**SAOUHSC_01973 – HD domain-containing protein in Staphylococcus aureus [Q2G2T1]**

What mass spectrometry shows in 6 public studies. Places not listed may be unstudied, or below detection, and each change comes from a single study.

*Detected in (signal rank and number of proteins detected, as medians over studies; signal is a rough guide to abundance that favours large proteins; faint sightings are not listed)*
cultured cells — no. 700 of 1500 (5 studies, 600 to 890)

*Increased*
A549 cell infection environment vs TSB medium — ciprofloxacin-resistant Staphylococcus aureus (strain NCTC 8325 background) — 1.7× (n=3)

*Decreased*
monensin-resistant mutant 3 vs susceptible parent strain — Staphylococcus aureus USA300 JE2 strains grown in Mueller-Hinton broth — 1.5× (n=2)